## Mus musculus Lrrtm3 Leucine-rich repeat transmembrane neuronal protein 3

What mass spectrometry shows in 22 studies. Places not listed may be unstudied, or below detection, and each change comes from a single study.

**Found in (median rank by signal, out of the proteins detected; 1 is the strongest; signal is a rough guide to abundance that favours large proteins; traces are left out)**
- striatum; no. 4500 of 8300 (2 studies, 4000 to 5000)
- cerebral cortex; no. 4200 of 7000 (5 studies, 3500 to 4500)
- prefrontal cortex; no. 4000 of 6400 (1 study)
- brain; no. 3900 of 6100 (9 studies, middle half 3200 to 4700)
- thalamus; no. 5200 of 8800 (1 study)
- hippocampus; no. 5000 of 7300 (3 studies, 3300 to 5100)
- primary neurons; no. 6200 of 9200 (1 study)

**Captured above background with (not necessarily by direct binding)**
- PSD95 intrabody-TurboID vs control TurboID, AppNL-G-F mice, 1 month, in biotinylated proteins captured from hippocampal CA1 pyramidal neurons of mice: quantified only in APP 1m PSD95 (n=4)
- PSD95 intrabody-TurboID vs control TurboID, AppNL-G-F mice, 6 months, in biotinylated proteins captured from hippocampal CA1 pyramidal neurons of mice: 3.8x (n=4)
- PSD95 intrabody-TurboID vs control TurboID, in biotinylated proteins captured from hippocampal CA1 pyramidal neurons of mice: 3.4x (n=4)
- anti-IgLON5 antibody-induced IgLON5 cluster proximity labeling vs control IgG labeling, in primary hippocampal neurons from wild-type neonatal mice cultured to DIV12, biotinylated by antibody-guided proximity labeling: quantified only in anti-IgLON5 (n=4)